# Arabidopsis thaliana HCF101, Fe-S cluster assembly factor HCF101, chloroplastic

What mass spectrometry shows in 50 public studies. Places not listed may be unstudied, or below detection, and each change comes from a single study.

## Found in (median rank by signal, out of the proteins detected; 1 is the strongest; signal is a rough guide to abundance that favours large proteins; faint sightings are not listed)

• shoot | rank 970 of 4400 (5 studies, 430 to 3700)
• rosette | rank 820 of 3100 (4 studies, 510 to 1000)
• leaf | rank 880 of 2700 (12 studies, middle half 670 to 1100)
• seedling | rank 1200 of 4000 (19 studies, middle half 1100 to 1500)
• leaf epidermis | rank 1400 of 3700 (1 study)
• leaf epidermis (Arabidopsis thaliana with Fusarium graminearum) | rank 1500 of 3600 (1 study)
• seedling (Arabidopsis thaliana with Actinacidiphila cocklensis) | rank 1300 of 2400 (1 study)
• seedling (Arabidopsis thaliana with Actinacidiphila bryophytorum) | rank 1300 of 2400 (1 study)
• whole plant | rank 1900 of 4600 (5 studies, 1600 to 3200)
• cultured cells | rank 1600 of 3100 (2 studies, 1600 to 1700)
• cell suspension culture | rank 2800 of 4800 (1 study)

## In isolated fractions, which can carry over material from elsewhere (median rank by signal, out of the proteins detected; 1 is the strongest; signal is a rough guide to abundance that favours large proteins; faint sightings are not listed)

• leaf, ammonium sulfate fraction | rank 380 of 1300 (1 study)
• chloroplasts | rank 980 of 3700 (1 study)
• cell suspension culture, soluble fraction | rank 1700 of 6000 (1 study)

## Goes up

• clpc1 mutant vs wild type [seedlings of Arabidopsis thaliana Col-0]: 1.8× (n=3)
• 72 h white light vs 0 h (etiolated) [whole seedlings of Arabidopsis thaliana Col-0 grown 3 days in the dark]: 2.4× (n=3)
• 96 h white light vs 0 h (etiolated) [whole seedlings of Arabidopsis thaliana Col-0 grown 3 days in the dark]: 2.3× (n=3)
• light-grown vs dark-grown [Arabidopsis thaliana cell suspension cultures]: 1.8× (n=4)

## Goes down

• phosphate vs phosphate-starved [Arabidopsis thaliana suspension cell cultures]: 1.6× (n=4)
• pNHP1 line vs wild type [leaves of 28-day-old Arabidopsis thaliana plants]: 1.7× (n=3)
• pNHP2 line vs wild type [leaves of 28-day-old Arabidopsis thaliana plants]: 2× (n=3)
• 150 mM NaCl for 2 days vs untreated, in Col-0 [seedlings of Arabidopsis thaliana Col-0]: 3.4× (n=3)
• lincomycin vs untreated, in Col-0 [6-day-old Arabidopsis thaliana Col-0 seedlings]: 19× (n=3)
• lincomycin vs untreated, in gun1-102 mutant [6-day-old Arabidopsis thaliana gun1-102 mutant seedlings]: 9.5× (n=3)
• carbon starvation vs control with carbon [Arabidopsis thaliana Col-0 plants]: 4.3× (n=4)
• nitrogen starvation vs control with nitrogen [Arabidopsis thaliana Col-0 plants]: 3.5× (n=4)
• carbon starvation vs control with carbon, in atg5 knockout [Arabidopsis thaliana plants]: 1.8× (n=4)
• nitrogen starvation vs control with nitrogen, in atg5 knockout [Arabidopsis thaliana plants]: 8.5× (n=4); this study has 4 more such comparisons